Title: vps53 – Vacuolar protein sorting-associated protein 53 in Schizosaccharomyces pombe

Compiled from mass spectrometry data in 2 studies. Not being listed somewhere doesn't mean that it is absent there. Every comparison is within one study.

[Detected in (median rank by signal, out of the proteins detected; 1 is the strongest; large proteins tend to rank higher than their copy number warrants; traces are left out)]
cultured cells	no. 2400 of 3600 (1 study)

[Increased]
fission yeast p41-nmt1:slp1 cells grown in EMM; thiamine (3 h, slp1 repression) vs no thiamine (3 h): 1.7× (n=4)
fission yeast p41-nmt1:slp1 cells grown in EMM; thiamine (6 h, slp1 repression) vs 0 h: 1.5× (n=4)